# Haptoglobin (HP) in Sus scrofa

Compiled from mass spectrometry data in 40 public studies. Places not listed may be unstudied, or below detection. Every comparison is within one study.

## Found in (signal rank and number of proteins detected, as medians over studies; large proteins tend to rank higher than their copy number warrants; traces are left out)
- blood plasma — #4 of 1000 (1 study)
- blood serum — #5 of 320 (1 study)
- lung upper lobe — #28 of 2900 (1 study)
- lung lower lobe — #46 of 3200 (1 study)
- lung — #61 of 4600 (1 study)
- adenohypophysis — #55 of 2600 (1 study)
- right atrium — #120 of 5200 (1 study)
- pituitary gland — #150 of 6400 (1 study)
- lung — #130 of 4200 (2 studies)
- left ventricle — #150 of 5000 (1 study)
- breast — #100 of 2200 (1 study)
- right ventricle — #190 of 5000 (1 study)
- left atrium — #200 of 5200 (1 study)
- airway leukocytes — #180 of 2400 (1 study)
- fermented sausage (Sus scrofa with Lactococcus lactis) — #180 of 1900 (1 study)
- vocal fold — #180 of 1600 (1 study)
- liver — #280 of 3700 (2 studies, 160 to 400)
- liver — #220 of 1500 (1 study)
- skeletal muscle — #180 of 780 (1 study)
- triceps brachii muscle — #200 of 950 (1 study)
- endometrium — #470 of 5100 (1 study)
- skeletal muscle (upper arm) — #260 of 1600 (1 study)
- pancreas — #550 of 6500 (2 studies, 480 to 620)
- skeletal muscle — #320 of 1800 (4 studies, 130 to 1300)
- heart left ventricle — #380 of 2400 (2 studies, 360 to 410)
- skeletal muscle (thigh) — #340 of 1700 (1 study)
- jejunum (Sus scrofa domesticus with Porcine epidemic diarrhea virus) — #300 of 1300 (1 study)
- biceps femoris muscle — #280 of 910 (1 study)
- oocytes — #400 of 1700 (1 study)
- heart — #400 of 1700 (3 studies, 200 to 450)
- heart — #370 of 1400 (1 study)
- artery — #550 of 2100 (1 study)
- granulosa cells — #1000 of 4300 (1 study)
- cerebrospinal fluid — #430 of 740 (1 study)
- duodenum — #1000 of 3500 (1 study)
- small intestine submucosa — #800 of 1300 (1 study)
- distal colon — #1300 of 3200 (1 study)
- kidney — #1300 of 3300 (1 study)
- stomach pylorus — #1500 of 3000 (1 study)
- stomach fundus — #1500 of 2400 (1 study)
- proximal colon — #1800 of 3500 (1 study)
- ileum — #2100 of 3300 (1 study)
- caudate nucleus — #3300 of 5100 (1 study)

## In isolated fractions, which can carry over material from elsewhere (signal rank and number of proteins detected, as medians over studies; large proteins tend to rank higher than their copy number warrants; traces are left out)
- blood plasma, depleted of abundant proteins — #2 of 1100 (1 study)
- blood serum, depleted of abundant proteins — #16 of 390 (1 study)
- seminal plasma, extracellular vesicles — #98 of 1200 (1 study)
- liver, microsomes — #220 of 1800 (1 study)
- wastewater, soluble fraction (Homo sapiens with Sus scrofa with Gallus gallus with Bos taurus with Rattus norvegicus with Mus musculus) — #130 of 620 (1 study)
- liver, microsomes — #440 of 1600 (1 study)
- artery, decellularized extracellular matrix — #710 of 2400 (1 study)

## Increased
- backfat of Ningxiang barrow pigs; 240 days vs 60 days of age: 2.4× (n=3)
- blood serum of weaned male Large White piglets; meningitis caused by Streptococcus suis vs healthy: 1.6× (n=10)
- jejunum of 7-day-old piglets; PEDV infection vs uninfected control: 8.1× (n=7)
- liver microsomes of Göttingen minipigs; postnatal day 28 vs adult: 2.3× (n=4)
- liver microsomes of Göttingen minipigs; postnatal day 7 vs adult: 1.7× (n=4)
- liver microsomes of Göttingen minipigs; postnatal day 1 vs adult: 1.6× (n=4)
- skeletal muscle of domestic pigs; DMD exon 52 deletion vs wild type, 4 months old: 6.9× (n=4)
- skeletal muscle (tibialis cranialis) of 3.5-month-old pigs; Duchenne muscular dystrophy model (DMD exon 52 deletion) vs wild type: 16× (n=3)

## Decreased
- blood plasma of female Yorkshire pigs depleted of abundant proteins, 36 h into the experiment; abdominal sepsis with early APRV vs sham laparotomy: 1.6× (n=4)